Salmo salar LOC106584278 Peroxiredoxin-6

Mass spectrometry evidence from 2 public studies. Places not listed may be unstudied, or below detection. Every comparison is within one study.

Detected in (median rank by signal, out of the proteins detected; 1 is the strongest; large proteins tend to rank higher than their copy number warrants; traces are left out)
* pituitary gland | no. 1700 of 9400 (1 study)
* skin mucus | no. 580 of 860 (1 study)
* telencephalon | no. 2500 of 9700 (1 study)
* medulla oblongata | no. 2900 of 9100 (1 study)
* optic tectum | no. 3000 of 9400 (1 study)
* cerebellum | no. 4900 of 9300 (1 study)